# Sus scrofa ALYREF – Aly/REF export factor

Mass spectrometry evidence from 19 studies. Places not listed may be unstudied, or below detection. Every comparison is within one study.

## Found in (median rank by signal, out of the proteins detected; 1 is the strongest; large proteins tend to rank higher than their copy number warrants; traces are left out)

- IPEC-J2 cells: rank 250 of 2000 (1 study)
- IPEC-J2 cells (Sus scrofa with Salmonella enterica): rank 280 of 2100 (1 study)
- pancreatic ductal organoids: rank 680 of 8300 (1 study)
- pancreas: rank 800 of 6500 (2 studies, 580 to 1000)
- airway leukocytes: rank 800 of 2400 (1 study)
- glomerulus: rank 680 of 1400 (1 study)
- lung: rank 1600 of 6100 (1 study)
- lung: rank 1400 of 4600 (1 study)
- liver: rank 1400 of 3700 (2 studies, 1200 to 1500)
- jejunum: rank 1300 of 3500 (1 study)
- breast: rank 1000 of 2200 (1 study)
- ileum: rank 1400 of 3300 (1 study)
- pituitary gland: rank 2100 of 6400 (1 study)
- duodenum: rank 1700 of 3500 (1 study)
- lung upper lobe: rank 1600 of 2900 (1 study)
- heart left ventricle: rank 1800 of 3500 (1 study)
- distal colon: rank 1700 of 3200 (1 study)
- proximal colon: rank 1800 of 3500 (1 study)
- endometrium: rank 2200 of 5100 (1 study)
- lung lower lobe: rank 1800 of 3200 (1 study)
- longissimus dorsi muscle: rank 2500 of 5100 (1 study)
- caudate nucleus: rank 2700 of 5100 (1 study)
- cerebral cortex: rank 2600 of 4600 (1 study)
- cecum: rank 2400 of 3500 (1 study)
- anterior pituitary cells: rank 3600 of 6400 (1 study)